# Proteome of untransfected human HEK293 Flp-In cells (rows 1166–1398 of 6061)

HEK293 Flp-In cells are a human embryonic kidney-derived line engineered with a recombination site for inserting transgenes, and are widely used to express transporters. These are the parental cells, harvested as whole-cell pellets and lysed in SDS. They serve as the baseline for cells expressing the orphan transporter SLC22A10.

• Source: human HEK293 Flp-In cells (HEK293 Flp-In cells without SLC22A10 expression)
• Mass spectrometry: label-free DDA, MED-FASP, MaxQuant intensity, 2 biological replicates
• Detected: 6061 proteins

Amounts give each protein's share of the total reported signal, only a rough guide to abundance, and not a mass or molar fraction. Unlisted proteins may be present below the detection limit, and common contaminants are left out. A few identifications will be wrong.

Symbol,Protein name,Amount (%),Seen in
BTF3L4,Transcription factor BTF3 homolog 4,0.013,2/2
MYO1D,Unconventional myosin-Id,0.013,2/2
TUBA1C,Tubulin alpha-1C chain,0.013,2/2
H0YHG0,DnaJ homolog subfamily C member 14,0.013,1/2
CCDC86,Coiled-coil domain-containing protein 86,0.013,2/2
CTSD,Cathepsin D,0.013,2/2
SEPTIN7,Septin-7,0.013,2/2
TOMM7,Mitochondrial import receptor subunit TOM7 homolog,0.013,2/2
AIMP1,Aminoacyl tRNA synthase complex-interacting multifunctional protein 1,0.013,2/2
ARPC2,Actin-related protein 2/3 complex subunit 2,0.013,2/2
TBRG4,FAST kinase domain-containing protein 4,0.013,2/2
RAC1,Ras-related C3 botulinum toxin substrate 1,0.013,2/2
DAP3,Small ribosomal subunit protein mS29,0.012,2/2
CLIC4,Chloride intracellular channel protein 4,0.012,2/2
TP53BP1,TP53-binding protein 1,0.012,2/2
PMPCB,Mitochondrial-processing peptidase subunit beta,0.012,2/2
TMEM33,Transmembrane protein 33,0.012,2/2
ABCB7,"Iron-sulfur clusters transporter ABCB7, mitochondrial",0.012,2/2
SLC12A2,Solute carrier family 12 member 2,0.012,2/2
BRWD1,Bromodomain and WD repeat-containing protein 1,0.012,1/2
RFC4,Replication factor C subunit 4,0.012,2/2
DDX52,Probable ATP-dependent RNA helicase DDX52,0.012,2/2
FAM136A,Protein FAM136A,0.012,2/2
PKP2,Plakophilin-2,0.012,2/2
NOL6,Nucleolar protein 6,0.012,2/2
NUP54,Nucleoporin p54,0.012,2/2
GK/GK3,Glycerol kinase,0.012,2/2
ADD1,Alpha-adducin,0.012,2/2
ARID1A,AT-rich interactive domain-containing protein 1A,0.012,2/2
TICAM2/TMED7,TIR domain-containing adapter molecule 2,0.012,2/2
ACOX1,Peroxisomal acyl-coenzyme A oxidase 1,0.012,2/2
SF3B5,Splicing factor 3B subunit 5,0.012,2/2
NIPBL,Nipped-B-like protein,0.012,2/2
DNAJA1,DnaJ homolog subfamily A member 1,0.012,2/2
PSMB7,Proteasome subunit beta type-7,0.012,2/2
BCAS2,Pre-mRNA-splicing factor SPF27,0.012,2/2
POLDIP2,Polymerase delta-interacting protein 2,0.012,2/2
SKI,Ski oncogene,0.012,2/2
AATF,Protein AATF,0.012,2/2
SUMO1,Small ubiquitin-related modifier 1,0.012,2/2
VAT1,Synaptic vesicle membrane protein VAT-1 homolog,0.012,2/2
RBM3,RNA-binding protein 3,0.012,2/2
TMEM43,Transmembrane protein 43,0.012,2/2
CDK5RAP3,CDK5 regulatory subunit-associated protein 3,0.012,2/2
PRPF31,U4/U6 small nuclear ribonucleoprotein Prp31,0.012,2/2
CTCF,Transcriptional repressor CTCF,0.012,2/2
SNRPB2,U2 small nuclear ribonucleoprotein B'',0.012,2/2
VRK1,Serine/threonine-protein kinase VRK1,0.012,2/2
PPAT,Amidophosphoribosyltransferase,0.012,2/2
AKR7A2,Aflatoxin B1 aldehyde reductase member 2,0.012,2/2
SDF4,45 kDa calcium-binding protein,0.012,2/2
KRR1,KRR1 small subunit processome component homolog,0.012,2/2
PCMT1,Protein-L-isoaspartate(D-aspartate) O-methyltransferase,0.012,2/2
CLTA,Clathrin light chain A,0.012,2/2
AHCTF1,Protein ELYS,0.012,2/2
COPS4,COP9 signalosome complex subunit 4,0.012,2/2
DNAJC8,DnaJ homolog subfamily C member 8,0.012,2/2
NDUFA8,NADH dehydrogenase [ubiquinone] 1 alpha subcomplex subunit 8,0.012,2/2
SURF6,Surfeit locus protein 6,0.012,2/2
CHD1,Chromodomain-helicase-DNA-binding protein 1,0.012,2/2
GLS,"Glutaminase kidney isoform, mitochondrial",0.012,2/2
DDX10,Probable ATP-dependent RNA helicase DDX10,0.012,2/2
SPCS2,Signal peptidase complex subunit 2,0.012,2/2
SART3,"Spliceosome associated factor 3, U4/U6 recycling protein",0.012,2/2
CAPNS1,Calpain small subunit 1,0.012,2/2
GNL2,Nucleolar GTP-binding protein 2,0.012,2/2
SEC61B,Protein transport protein Sec61 subunit beta,0.012,2/2
WDR18,WD repeat-containing protein 18,0.012,2/2
SRP68,Signal recognition particle subunit SRP68,0.012,2/2
ARCN1,Coatomer subunit delta,0.012,2/2
COX6C,Cytochrome c oxidase subunit 6C,0.012,2/2
IDI1,Isopentenyl-diphosphate Delta-isomerase 1,0.012,2/2
KNOP1,Lysine-rich nucleolar protein 1,0.012,2/2
STMN1,Stathmin,0.012,2/2
CNN3,Calponin-3,0.012,2/2
EIF3H,Eukaryotic translation initiation factor 3 subunit H,0.012,2/2
STRBP,Spermatid perinuclear RNA-binding protein,0.012,2/2
ACOT9,"Acyl-coenzyme A thioesterase 9, mitochondrial",0.012,2/2
TARS2,"Threonine--tRNA ligase, mitochondrial",0.011,2/2
NXF1,Nuclear RNA export factor 1,0.011,2/2
DYNC1I2,Cytoplasmic dynein 1 intermediate chain 2,0.011,2/2
MOV10,Helicase MOV-10,0.011,2/2
GTF3C1,General transcription factor 3C polypeptide 1,0.011,2/2
GPKOW,G-patch domain and KOW motifs-containing protein,0.011,2/2
CLPP,"ATP-dependent Clp protease proteolytic subunit, mitochondrial",0.011,2/2
TIAL1,Nucleolysin TIAR,0.011,2/2
CPNE1,Copine-1,0.011,2/2
RIOX1,Ribosomal oxygenase 1,0.011,2/2
EPB41,Protein 4.1,0.011,2/2
EIF3F,Eukaryotic translation initiation factor 3 subunit F,0.011,2/2
COPG1,Coatomer subunit gamma-1,0.011,2/2
CPSF7,Cleavage and polyadenylation specificity factor subunit 7,0.011,2/2
CSNK2A2,Casein kinase II subunit alpha',0.011,2/2
AAAS,Aladin,0.011,2/2
CHORDC1,Cysteine and histidine-rich domain-containing protein 1,0.011,2/2
OSBPL8,Oxysterol-binding protein-related protein 8,0.011,2/2
CADM1,Cell adhesion molecule 1,0.011,2/2
DNAJC7,DnaJ homolog subfamily C member 7,0.011,2/2
PPP2R2A,Serine/threonine-protein phosphatase 2A 55 kDa regulatory subunit B alpha isoform,0.011,2/2
NUCB2,Nucleobindin-2,0.011,2/2
TRIP13,Pachytene checkpoint protein 2 homolog,0.011,2/2
RAD23B,UV excision repair protein RAD23 homolog B,0.011,2/2
RAE1,mRNA export factor RAE1,0.011,2/2
XAB2,Pre-mRNA-splicing factor SYF1,0.011,2/2
BAG2,BAG family molecular chaperone regulator 2,0.011,2/2
WDR82,WD repeat-containing protein 82,0.011,2/2
HMGA2,High mobility group protein HMGI-C,0.011,2/2
DDRGK1,DDRGK domain-containing protein 1,0.011,2/2
CHCHD2/CHCHD2P9,Coiled-coil-helix-coiled-coil-helix domain-containing protein 2,0.011,2/2
PSMD7,26S proteasome non-ATPase regulatory subunit 7,0.011,2/2
PLOD2,"Procollagen-lysine,2-oxoglutarate 5-dioxygenase 2",0.011,2/2
TMX3,Protein disulfide-isomerase TMX3,0.011,2/2
MRPL45,Large ribosomal subunit protein mL45,0.011,2/2
DRG1,Developmentally-regulated GTP-binding protein 1,0.011,2/2
LIG3,DNA ligase 3,0.011,2/2
CTTN,Src substrate cortactin,0.011,2/2
DPYSL3,Dihydropyrimidinase-related protein 3,0.011,2/2
FKBP10,Peptidyl-prolyl cis-trans isomerase FKBP10,0.011,2/2
DPM1,Dolichol-phosphate mannosyltransferase subunit 1,0.011,2/2
MPI,Mannose-6-phosphate isomerase,0.011,2/2
CDK11B/CDK11A,Cyclin-dependent kinase 11B,0.011,2/2
FXR1,RNA-binding protein FXR1,0.011,2/2
GDI1,Rab GDP dissociation inhibitor alpha,0.011,2/2
SRSF11,Serine/arginine-rich splicing factor 11,0.011,2/2
PSMB3,Proteasome subunit beta type-3,0.011,2/2
KIF22,Kinesin-like protein KIF22,0.011,2/2
UTP6,U3 small nucleolar RNA-associated protein 6 homolog,0.011,2/2
PAFAH1B3,Platelet-activating factor acetylhydrolase IB subunit alpha1,0.011,2/2
ARID2,AT-rich interactive domain-containing protein 2,0.011,2/2
AIMP2,Aminoacyl tRNA synthase complex-interacting multifunctional protein 2,0.011,2/2
LSM14A,Protein LSM14 homolog A,0.011,2/2
UBQLN4,Ubiquilin-4,0.011,2/2
CLINT1,Clathrin interactor 1,0.011,2/2
ACOT13,Acyl-coenzyme A thioesterase 13,0.011,2/2
ATPAF1,ATP synthase mitochondrial F1 complex assembly factor 1,0.011,2/2
PREB,Guanine nucleotide-exchange factor SEC12,0.011,2/2
HDGFL2,Hepatoma-derived growth factor-related protein 2,0.011,2/2
WDR46,WD repeat-containing protein 46,0.011,2/2
DAD1,Dolichyl-diphosphooligosaccharide--protein glycosyltransferase subunit DAD1,0.011,2/2
CSTF1,Cleavage stimulation factor subunit 1,0.01,2/2
CPVL,Probable serine carboxypeptidase CPVL,0.01,2/2
CHCHD4,Mitochondrial intermembrane space import and assembly protein 40,0.01,2/2
RBM22,Pre-mRNA-splicing factor RBM22,0.01,2/2
RCL1,RNA 3'-terminal phosphate cyclase-like protein,0.01,2/2
TXNL1,Thioredoxin-like protein 1,0.01,2/2
GPS1,COP9 signalosome complex subunit 1,0.01,2/2
MRPS31,Small ribosomal subunit protein mS31,0.01,2/2
NSA2,Ribosome biogenesis protein NSA2 homolog,0.01,2/2
DNPH1,5-hydroxymethyl-dUMP N-hydrolase,0.01,2/2
HDAC1,Histone deacetylase 1,0.01,2/2
PRKAR2A,cAMP-dependent protein kinase type II-alpha regulatory subunit,0.01,2/2
RDX,Radixin,0.01,2/2
PRPF38A,Pre-mRNA-splicing factor 38A,0.01,2/2
MIX23,Protein MIX23,0.01,2/2
HMOX2,Heme oxygenase 2,0.01,2/2
PTCD1,"Pentatricopeptide repeat-containing protein 1, mitochondrial",0.01,1/2
RPL39P5/RPL39,Putative ribosomal protein eL39-like 5,0.01,2/2
PEPD,Xaa-Pro dipeptidase,0.01,2/2
MRPS26,Small ribosomal subunit protein mS26,0.01,2/2
EBP,"3-beta-hydroxysteroid-Delta(8),Delta(7)-isomerase",0.01,2/2
PDCD4,Programmed cell death protein 4,0.01,2/2
EIF3J,Eukaryotic translation initiation factor 3 subunit J,0.01,2/2
SRPK1,SRSF protein kinase 1,0.01,2/2
PLOD1,"Procollagen-lysine,2-oxoglutarate 5-dioxygenase 1",0.01,2/2
EIF4E,Eukaryotic translation initiation factor 4E,0.01,2/2
DSTN,Destrin,0.01,2/2
PHF3,PHD finger protein 3,0.01,2/2
RFC3,Replication factor C subunit 3,0.01,2/2
FAM162A,Protein FAM162A,0.01,2/2
CFL2,Cofilin-2,0.01,2/2
ELOB,Elongin-B,0.01,2/2
ELOA,Elongin-A,0.01,2/2
COA6,Cytochrome c oxidase assembly factor 6 homolog,0.01,2/2
SF3B6,Splicing factor 3B subunit 6,0.01,2/2
MRPL37,Large ribosomal subunit protein mL37,0.01,2/2
RBM26,RNA-binding protein 26,0.01,2/2
SPAG9,C-Jun-amino-terminal kinase-interacting protein 4,0.01,2/2
MMUT,"Methylmalonyl-CoA mutase, mitochondrial",0.01,2/2
FBXO7,F-box only protein 7,0.01,2/2
SENP3,Sentrin-specific protease 3,0.01,2/2
RECQL,ATP-dependent DNA helicase Q1,0.01,2/2
MRPL46,Large ribosomal subunit protein mL46,0.01,2/2
PTPN1,Tyrosine-protein phosphatase non-receptor type 1,0.0099,2/2
XPNPEP1,Xaa-Pro aminopeptidase 1,0.0099,2/2
NAXE,NAD(P)H-hydrate epimerase,0.0099,2/2
CAPN2,Calpain-2 catalytic subunit,0.0099,2/2
EMG1,Ribosomal RNA small subunit methyltransferase NEP1,0.0099,2/2
ADNP,Activity-dependent neuroprotector homeobox protein,0.0099,2/2
RBM34,RNA-binding protein 34,0.0099,2/2
NUP85,Nuclear pore complex protein Nup85,0.0099,2/2
NUCB1,Nucleobindin-1,0.0099,2/2
DNM2,Dynamin-2,0.0099,2/2
PPAN,Suppressor of SWI4 1 homolog,0.0099,2/2
BRD4,Bromodomain-containing protein 4,0.0099,2/2
SMC2,Structural maintenance of chromosomes protein 2,0.0098,2/2
UTP3,Something about silencing protein 10,0.0098,2/2
NAPA,Alpha-soluble NSF attachment protein,0.0098,2/2
ALDH4A1,"Delta-1-pyrroline-5-carboxylate dehydrogenase, mitochondrial",0.0098,2/2
CRKL,Crk-like protein,0.0098,2/2
OCIAD1,OCIA domain-containing protein 1,0.0098,2/2
COMT,Catechol O-methyltransferase,0.0098,2/2
DTYMK,Thymidylate kinase,0.0098,2/2
EDC4,Enhancer of mRNA-decapping protein 4,0.0098,2/2
DDAH1,"N(G),N(G)-dimethylarginine dimethylaminohydrolase 1",0.0098,2/2
ADSL,Adenylosuccinate lyase,0.0098,2/2
CWC15,Spliceosome-associated protein CWC15 homolog,0.0098,2/2
PPP1R10,Serine/threonine-protein phosphatase 1 regulatory subunit 10,0.0098,2/2
GNAI3,Guanine nucleotide-binding protein G(i) subunit alpha-3,0.0098,2/2
ALDH1A2,Retinal dehydrogenase 2,0.0098,2/2
AP2M1,AP-2 complex subunit mu,0.0097,2/2
RAB18,Ras-related protein Rab-18,0.0097,2/2
EPCAM,Epithelial cell adhesion molecule,0.0097,2/2
MRPS9,Small ribosomal subunit protein uS9m,0.0097,2/2
PPT1,Palmitoyl-protein thioesterase 1,0.0097,2/2
MTOR,Serine/threonine-protein kinase mTOR,0.0097,2/2
FXR2,RNA-binding protein FXR2,0.0097,2/2
HLA-A,"HLA class I histocompatibility antigen, A alpha chain",0.0097,2/2
MRPL1,Large ribosomal subunit protein uL1m,0.0097,2/2
COIL,Coilin,0.0097,2/2
UTP4,U3 small nucleolar RNA-associated protein 4 homolog,0.0097,2/2
DIDO1,Death-inducer obliterator 1,0.0097,2/2
HMGB3,High mobility group protein B3,0.0097,2/2
COX7A2,"Cytochrome c oxidase subunit 7A2, mitochondrial",0.0097,2/2
GLDC,"Glycine dehydrogenase (decarboxylating), mitochondrial",0.0096,2/2
SARS2,"Serine--tRNA ligase, mitochondrial",0.0096,2/2
MESD,LRP chaperone MESD,0.0096,2/2
VAMP3,Vesicle-associated membrane protein 3,0.0096,2/2
PPIH,Peptidyl-prolyl cis-trans isomerase H,0.0096,2/2
NUTF2,Nuclear transport factor 2,0.0096,2/2
UBAP2L,Ubiquitin-associated protein 2-like,0.0095,2/2
PPIL1,Peptidyl-prolyl cis-trans isomerase-like 1,0.0095,2/2
SCO1,"Protein SCO1 homolog, mitochondrial",0.0095,2/2
CD81,CD81 antigen,0.0095,2/2